# Krtap6-5 (Keratin-associated protein 6-5), Mus musculus

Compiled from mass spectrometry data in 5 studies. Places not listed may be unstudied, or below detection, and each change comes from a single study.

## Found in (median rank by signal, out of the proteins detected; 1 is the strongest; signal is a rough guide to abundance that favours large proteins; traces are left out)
- forepaw: #1300 of 3500 (1 study)
- skin: #1800 of 5400 (2 studies, 410 to 3300)

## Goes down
- 14-week-old vs 4-week-old females [paw skin (dermis and epidermis) of C57BL/6J mice]: 4.2× (n=4)
- imiquimod with vehicle gel vs vehicle gel only [back skin of adult mice]: 31× (n=6)
- zileuton vs vehicle gel, both with imiquimod [back skin of adult mice]: quantified only in IMQ + vehicle (n=6)